Title: Proteome of healthy colon tissue adjacent to colorectal tumours in human paraffin-embedded samples (rows 1–231 of 1855)

Formalin-fixed, paraffin-embedded colon samples were taken from patients with colorectal adenocarcinoma that had arisen within an adenoma. This page covers the histologically healthy tissue next to the lesion. After protein extraction and digestion, the peptides were labelled with isobaric tandem mass tags, fractionated and measured by mass spectrometry.

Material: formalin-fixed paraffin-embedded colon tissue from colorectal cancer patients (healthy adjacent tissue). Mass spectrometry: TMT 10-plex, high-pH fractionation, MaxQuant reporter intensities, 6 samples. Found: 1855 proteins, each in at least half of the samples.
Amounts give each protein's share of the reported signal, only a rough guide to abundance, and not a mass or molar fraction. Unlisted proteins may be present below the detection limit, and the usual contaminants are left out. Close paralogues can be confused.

rank,gene,accession,protein_name,share (%),found_in
1,ALB,P02768,Albumin,2.9,6/6
2,VIM,P08670,Vimentin,2.1,6/6
3,KRT8,P05787,"Keratin, type II cytoskeletal 8",1.6,6/6
4,C3,P01024,Complement C3,1.4,6/6
5,HMGB1/HMGB1P1,P09429,High mobility group protein B1,1.1,6/6
6,H1-4,P10412,Histone H1.4,1.1,6/6
7,FCGBP,Q9Y6R7,IgGFc-binding protein,1,6/6
8,TF,P02787,Serotransferrin,1,6/6
9,H2BC4/H2BC12L/H2BC12/…,P62807,Histone H2B type 1-C/E/F/G/I,1,3/6
10,H2AC18/H2AC20,Q6FI13,Histone H2A type 2-A,0.97,6/6
11,FGA,P02671,Fibrinogen alpha chain,0.89,6/6
12,A2M,P01023,Alpha-2-macroglobulin,0.79,3/6
13,H4C1,P62805,Histone H4,0.78,6/6
14,ATP5F1A,P25705,"ATP synthase F(1) complex subunit alpha, mitochondrial",0.73,6/6
15,FGB,P02675,Fibrinogen beta chain,0.7,6/6
16,ATP5F1B,P06576,"ATP synthase F(1) complex subunit beta, mitochondrial",0.68,6/6
17,APOB,P04114,Apolipoprotein B-100,0.64,3/6
18,RRBP1,Q9P2E9,Ribosome-binding protein 1,0.63,6/6
19,KRT18,P05783,"Keratin, type I cytoskeletal 18",0.62,6/6
20,LMNA,P02545,Prelamin-A/C,0.62,6/6
21,ACTB,P60709,"Actin, cytoplasmic 1",0.62,3/6
22,C4B/C4A,P0C0L5,Complement C4-B,0.6,6/6
23,IGHA1,P01876,Immunoglobulin heavy constant alpha 1,0.56,6/6
24,FGG,P02679,Fibrinogen gamma chain,0.56,6/6
25,DES,P17661,Desmin,0.54,6/6
26,HNRNPA2B1,P22626,Heterogeneous nuclear ribonucleoproteins A2/B1,0.54,6/6
27,ENO1,P06733,Alpha-enolase,0.53,6/6
28,NCL,P19338,Nucleolin,0.52,6/6
29,FN1,P02751,Fibronectin,0.51,3/6
30,RPS10,P46783,Small ribosomal subunit protein eS10,0.48,6/6
31,HSPA5,P11021,Endoplasmic reticulum chaperone BiP,0.47,6/6
32,CFH,P08603,Complement factor H,0.45,3/6
33,APOA1,P02647,Apolipoprotein A-I,0.45,3/6
34,IGHG1,P01857,Immunoglobulin heavy constant gamma 1,0.45,6/6
35,PLG,P00747,Plasminogen,0.45,6/6
36,KRT19,P08727,"Keratin, type I cytoskeletal 19",0.44,6/6
37,CLCA1,A8K7I4,Calcium-activated chloride channel regulator 1,0.44,6/6
38,HMGN2,P05204,Non-histone chromosomal protein HMG-17,0.43,6/6
39,RPS19,P39019,Small ribosomal subunit protein eS19,0.43,6/6
40,KRT20,P35900,"Keratin, type I cytoskeletal 20",0.42,6/6
41,P4HB,P07237,Protein disulfide-isomerase,0.41,6/6
42,HSP90B1,P14625,Endoplasmin,0.41,6/6
43,YWHAZ,P63104,14-3-3 protein zeta/delta,0.4,6/6
44,CFL1,P23528,Cofilin-1,0.4,6/6
45,PPIA,P62937,Peptidyl-prolyl cis-trans isomerase A,0.39,6/6
46,GAPDH,P04406,Glyceraldehyde-3-phosphate dehydrogenase,0.38,6/6
47,C5,P01031,Complement C5,0.38,3/6
48,RPS27A/UBB/UBC,P62979,Ubiquitin-ribosomal protein eS31 fusion protein,0.38,3/6
49,HPX,P02790,Hemopexin,0.37,3/6
50,HMGA1,P17096,High mobility group protein HMG-I/HMG-Y,0.37,6/6
51,HNRNPC/HNRNPCL1/HNRNPCL2/…,P07910,Heterogeneous nuclear ribonucleoproteins C1/C2,0.36,6/6
52,IGHM,P01871,Immunoglobulin heavy constant mu,0.36,3/6
53,PKM,P14618,Pyruvate kinase PKM,0.35,6/6
54,RPL23A,P62750,Large ribosomal subunit protein uL23,0.34,6/6
55,H2BC11,P06899,Histone H2B type 1-J,0.34,3/6
56,H3C15/H3-4/H3C1,Q71DI3,Histone H3.2,0.33,6/6
57,HMGN4,O00479,High mobility group nucleosome-binding domain-containing protein 4,0.33,6/6
58,RPL13,P26373,Large ribosomal subunit protein eL13,0.33,6/6
59,HSPD1,P10809,"60 kDa heat shock protein, mitochondrial",0.32,6/6
60,PDIA3,P30101,Protein disulfide-isomerase A3,0.32,6/6
61,PGK1,P00558,Phosphoglycerate kinase 1,0.32,6/6
62,GC,P02774,Vitamin D-binding protein,0.32,3/6
63,CALD1,Q05682,Caldesmon,0.31,6/6
64,CFB,P00751,Complement factor B,0.31,3/6
65,HSPA9,P38646,"Stress-70 protein, mitochondrial",0.3,6/6
66,TPM1,P09493,Tropomyosin alpha-1 chain,0.29,6/6
67,ITIH2,P19823,Inter-alpha-trypsin inhibitor heavy chain H2,0.29,3/6
68,RPL29,P47914,Large ribosomal subunit protein eL29,0.28,6/6
69,RAB11B/RAB11A,Q15907,Ras-related protein Rab-11B,0.28,6/6
70,EEF2,P13639,Elongation factor 2,0.28,6/6
71,GSN,P06396,Gelsolin,0.28,6/6
72,RBMX/RBMXL1,P38159,"RNA-binding motif protein, X chromosome",0.28,6/6
73,HP/HPR,P00738,Haptoglobin,0.28,6/6
74,HSPA8,P11142,Heat shock cognate 71 kDa protein,0.27,6/6
75,PIGR,P01833,Polymeric immunoglobulin receptor,0.27,6/6
76,HNRNPM,P52272,Heterogeneous nuclear ribonucleoprotein M,0.27,6/6
77,RPS3A,P61247,Small ribosomal subunit protein eS1,0.27,6/6
78,H2AZ2/H2AZ1,Q71UI9,Histone H2A.V,0.26,6/6
79,SERPINA1,P01009,Alpha-1-antitrypsin,0.26,3/6
80,COL1A2,P08123,Collagen alpha-2(I) chain,0.26,6/6
81,SFPQ,P23246,"Splicing factor, proline- and glutamine-rich",0.26,6/6
82,RPS8,P62241,Small ribosomal subunit protein eS8,0.25,6/6
83,COL6A3,P12111,Collagen alpha-3(VI) chain,0.25,6/6
84,VCP,P55072,Transitional endoplasmic reticulum ATPase,0.25,6/6
85,ACTG1,P63261,"Actin, cytoplasmic 2",0.24,6/6
86,HSP90AB1,P08238,Heat shock protein HSP 90-beta,0.24,6/6
87,HBB,P68871,Hemoglobin subunit beta,0.24,6/6
88,RPS7,P62081,Small ribosomal subunit protein eS7,0.23,6/6
89,TLN1,Q9Y490,Talin-1,0.23,3/6
90,C4BPA,P04003,C4b-binding protein alpha chain,0.23,3/6
91,HNRNPK,P61978,Heterogeneous nuclear ribonucleoprotein K,0.23,6/6
92,EEF1A1/EEF1A1P5/EEF1A2,P68104,Elongation factor 1-alpha 1,0.23,3/6
93,RPL26,P61254,Large ribosomal subunit protein uL24,0.23,6/6
94,RPS6,P62753,Small ribosomal subunit protein eS6,0.23,6/6
95,MDH2,P40926,"Malate dehydrogenase, mitochondrial",0.22,6/6
96,TXNDC5,Q8NBS9,Thioredoxin domain-containing protein 5,0.22,6/6
97,H1-5,P16401,Histone H1.5,0.22,6/6
98,PDIA6,Q15084,Protein disulfide-isomerase A6,0.22,6/6
99,ATP5IF1,Q9UII2,"ATPase inhibitor, mitochondrial",0.21,6/6
100,H1-10,Q92522,Histone H1.10,0.21,6/6
101,EEF1A1P5/EEF1A1,Q5VTE0,Putative elongation factor 1-alpha-like 3,0.2,3/6
102,PDAP1,Q13442,28 kDa heat- and acid-stable phosphoprotein,0.2,6/6
103,DPYSL2,Q16555,Dihydropyrimidinase-related protein 2,0.2,6/6
104,SERPINC1,P01008,Antithrombin-III,0.2,6/6
105,HNRNPU,Q00839,Heterogeneous nuclear ribonucleoprotein U,0.2,6/6
106,S100A6,P06703,Protein S100-A6,0.19,6/6
107,RPL5,P46777,Large ribosomal subunit protein uL18,0.19,6/6
108,ANXA5,P08758,Annexin A5,0.19,6/6
109,C1R,P00736,Complement C1r subcomponent,0.18,3/6
110,RPL4,P36578,Large ribosomal subunit protein uL4,0.18,6/6
111,ALYREF,Q86V81,THO complex subunit 4,0.18,6/6
112,ATP1A1,P05023,Sodium/potassium-transporting ATPase subunit alpha-1,0.18,6/6
113,RPS3,P23396,Small ribosomal subunit protein uS3,0.18,6/6
114,PDIA4,P13667,Protein disulfide-isomerase A4,0.18,6/6
115,PLP1,P60201,Myelin proteolipid protein,0.17,3/6
116,CAVIN1,Q6NZI2,Caveolae-associated protein 1,0.17,6/6
117,RNASE3,P12724,Eosinophil cationic protein,0.17,5/6
118,PHB1,P35232,Prohibitin 1,0.17,6/6
119,PHB2,Q99623,Prohibitin-2,0.17,6/6
120,SERBP1,Q8NC51,SERPINE1 mRNA-binding protein 1,0.17,6/6
121,RPL6,Q02878,Large ribosomal subunit protein eL6,0.17,6/6
122,HMGB2,P26583,High mobility group protein B2,0.17,6/6
123,RPL24,P83731,Large ribosomal subunit protein eL24,0.17,6/6
124,LDHB,P07195,L-lactate dehydrogenase B chain,0.17,6/6
125,DNM1,Q05193,Dynamin-1,0.17,3/6
126,LASP1,Q14847,LIM and SH3 domain protein 1,0.17,6/6
127,MSN,P26038,Moesin,0.16,6/6
128,EPX,P11678,Eosinophil peroxidase,0.16,6/6
129,RPS25,P62851,Small ribosomal subunit protein eS25,0.16,6/6
130,GOT2,P00505,"Aspartate aminotransferase, mitochondrial",0.16,6/6
131,RPL11,P62913,Large ribosomal subunit protein uL5,0.16,6/6
132,ANXA2/ANXA2P2,P07355,Annexin A2,0.16,6/6
133,HBA1,P69905,Hemoglobin subunit alpha,0.16,6/6
134,IGHV3-7,P01780,Immunoglobulin heavy variable 3-7,0.16,3/6
135,RPL34,P49207,Large ribosomal subunit protein eL34,0.16,6/6
136,RAB1A,P62820,Ras-related protein Rab-1A,0.16,6/6
137,TUBB4B/TUBB4A,P68371,Tubulin beta-4B chain,0.16,6/6
138,VDAC1,P21796,Non-selective voltage-gated ion channel VDAC1,0.16,6/6
139,GLUD1/GLUD2,P00367,"Glutamate dehydrogenase 1, mitochondrial",0.16,6/6
140,EIF4B,P23588,Eukaryotic translation initiation factor 4B,0.16,6/6
141,TKT,P29401,Transketolase,0.16,6/6
142,SPTBN1,Q01082,"Spectrin beta chain, non-erythrocytic 1",0.16,6/6
143,EZR,P15311,Ezrin,0.16,6/6
144,MAP4,P27816,Microtubule-associated protein 4,0.15,6/6
145,RPL23,P62829,Large ribosomal subunit protein uL14,0.15,6/6
146,KLKB1,P03952,Plasma kallikrein,0.15,3/6
147,AFM,P43652,Afamin,0.15,3/6
148,TUFM,P49411,"Elongation factor Tu, mitochondrial",0.15,6/6
149,CTNNA1,P35221,Catenin alpha-1,0.15,6/6
150,ACTN4,O43707,Alpha-actinin-4,0.15,6/6
151,RPS2,P15880,Small ribosomal subunit protein uS5,0.15,6/6
152,IGHG2,P01859,Immunoglobulin heavy constant gamma 2,0.15,6/6
153,CDH17,Q12864,Cadherin-17,0.15,6/6
154,XRCC6,P12956,X-ray repair cross-complementing protein 6,0.15,6/6
155,HK1,P19367,Hexokinase-1,0.15,3/6
156,SRSF1,Q07955,Serine/arginine-rich splicing factor 1,0.15,6/6
157,CP,P00450,Ceruloplasmin,0.14,3/6
158,TXN,P10599,Thioredoxin,0.14,6/6
159,TUBA1A/TUBA1B/TUBA1C/…,Q71U36,Tubulin alpha-1A chain,0.14,5/6
160,ALDOA,P04075,Fructose-bisphosphate aldolase A,0.14,6/6
161,APCS,P02743,Serum amyloid P-component,0.14,6/6
162,SERPIND1,P05546,Heparin cofactor 2,0.14,3/6
163,SPTAN1,Q13813,"Spectrin alpha chain, non-erythrocytic 1",0.14,3/6
164,IGKC,P01834,Immunoglobulin kappa constant,0.14,6/6
165,HP1BP3,Q5SSJ5,Heterochromatin protein 1-binding protein 3,0.14,6/6
166,PRKCSH,P14314,Glucosidase 2 subunit beta,0.14,6/6
167,SNRNP70,P08621,U1 small nuclear ribonucleoprotein 70 kDa,0.14,6/6
168,RPS4X,P62701,"Small ribosomal subunit protein eS4, X isoform",0.14,6/6
169,H2AX,P16104,Histone H2AX,0.14,6/6
170,NPM1,P06748,Nucleophosmin,0.14,6/6
171,HNRNPR,O43390,Heterogeneous nuclear ribonucleoprotein R,0.14,6/6
172,LGALS4,P56470,Galectin-4,0.14,6/6
173,RPS14,P62263,Small ribosomal subunit protein uS11,0.14,6/6
174,RPS24,P62847,Small ribosomal subunit protein eS24,0.14,6/6
175,RPS18,P62269,Small ribosomal subunit protein uS13,0.14,6/6
176,HSP90AA1,P07900,Heat shock protein HSP 90-alpha,0.14,6/6
177,RPL21,P46778,Large ribosomal subunit protein eL21,0.13,6/6
178,KNG1,P01042,Kininogen-1,0.13,3/6
179,PRDX2,P32119,Peroxiredoxin-2,0.13,3/6
180,UBA1,P22314,Ubiquitin-like modifier-activating enzyme 1,0.13,6/6
181,HNRNPA3,P51991,Heterogeneous nuclear ribonucleoprotein A3,0.13,6/6
182,SOD1,P00441,Superoxide dismutase [Cu-Zn],0.13,6/6
183,C6,P13671,Complement component C6,0.13,3/6
184,PRDX1,Q06830,Peroxiredoxin-1,0.13,6/6
185,FLNA,P21333,Filamin-A,0.13,6/6
186,SERPING1,P05155,Plasma protease C1 inhibitor,0.13,3/6
187,RPL9,P32969,Large ribosomal subunit protein uL6,0.13,6/6
188,HNRNPD,Q14103,Heterogeneous nuclear ribonucleoprotein D0,0.13,6/6
189,ALDH2,P05091,"Aldehyde dehydrogenase, mitochondrial",0.13,6/6
190,SUCLG2,Q96I99,"Succinate--CoA ligase [GDP-forming] subunit beta, mitochondrial",0.13,6/6
191,ITIH1,P19827,Inter-alpha-trypsin inhibitor heavy chain H1,0.13,3/6
192,MT-CO2,P00403,Cytochrome c oxidase subunit 2,0.13,6/6
193,ITIH4,Q14624,Inter-alpha-trypsin inhibitor heavy chain H4,0.13,3/6
194,EEF1G,P26641,Elongation factor 1-gamma,0.13,6/6
195,H3-3A/H3-5,P84243,Histone H3.3,0.13,6/6
196,LYZ,P61626,Lysozyme C,0.12,6/6
197,RPL12,P30050,Large ribosomal subunit protein uL11,0.12,6/6
198,RPL7A,P62424,Large ribosomal subunit protein eL8,0.12,6/6
199,UGP2,Q16851,UTP--glucose-1-phosphate uridylyltransferase,0.12,6/6
200,HMGCS2,P54868,"Hydroxymethylglutaryl-CoA synthase, mitochondrial",0.12,6/6
201,FABP5,Q01469,Fatty acid-binding protein 5,0.12,6/6
202,TAF15,Q92804,TATA-binding protein-associated factor 2N,0.12,6/6
203,HSPA1A/HSPA1B,P0DMV8,Heat shock 70 kDa protein 1A,0.12,3/6
204,RPL10,P27635,Large ribosomal subunit protein uL16,0.12,6/6
205,GANAB,Q14697,Neutral alpha-glucosidase AB,0.12,6/6
206,NSF,P46459,Vesicle-fusing ATPase,0.12,3/6
207,CD5L,O43866,CD5 antigen-like,0.12,3/6
208,ETFA,P13804,"Electron transfer flavoprotein subunit alpha, mitochondrial",0.12,6/6
209,ITLN1,Q8WWA0,Intelectin-1,0.12,6/6
210,DYNC1H1,Q14204,Cytoplasmic dynein 1 heavy chain 1,0.12,3/6
211,C2,P06681,Complement C2,0.12,3/6
212,VWF,P04275,von Willebrand factor,0.12,3/6
213,H2AC7,P20671,Histone H2A type 1-D,0.12,3/6
214,GNB1,P62873,Guanine nucleotide-binding protein G(I)/G(S)/G(T) subunit beta-1,0.12,6/6
215,CLU,P10909,Clusterin,0.12,3/6
216,PROS1,P07225,Vitamin K-dependent protein S,0.12,3/6
217,TPI1,P60174,Triosephosphate isomerase,0.12,6/6
218,TRA2B,P62995,Transformer-2 protein homolog beta,0.11,6/6
219,H1-0,P07305,Histone H1.0,0.11,6/6
220,PEBP1,P30086,Phosphatidylethanolamine-binding protein 1,0.11,6/6
221,RPS16,P62249,Small ribosomal subunit protein uS9,0.11,6/6
222,CA2,P00918,Carbonic anhydrase 2,0.11,6/6
223,PA2G4,Q9UQ80,Proliferation-associated protein 2G4,0.11,6/6
224,RPS11,P62280,Small ribosomal subunit protein uS17,0.11,6/6
225,SRSF3,P84103,Serine/arginine-rich splicing factor 3,0.11,6/6
226,TALDO1,P37837,Transaldolase,0.11,6/6
227,HSPB1,P04792,Heat shock protein beta-1,0.11,6/6
228,TMSB4X,P62328,Thymosin beta-4,0.11,6/6
229,CKAP4,Q07065,Cytoskeleton-associated protein 4,0.11,6/6
230,UBA52,P62987,Ubiquitin-ribosomal protein eL40 fusion protein,0.11,6/6
231,F2,P00734,Prothrombin,0.11,3/6

Intestinal epithelial markers rank high, including keratins 8, 18, 19 and 20, and the goblet-cell secretory proteins CLCA1 and IgGFc-binding protein (FCGBP). Plasma proteins are also prominent, such as albumin, fibrinogen chains, complement C3 and alpha-2-macroglobulin, because the tissue holds blood. Desmin reflects smooth muscle of the bowel wall included in the sample. Values are each protein's share of the total measured intensity, not absolute amounts.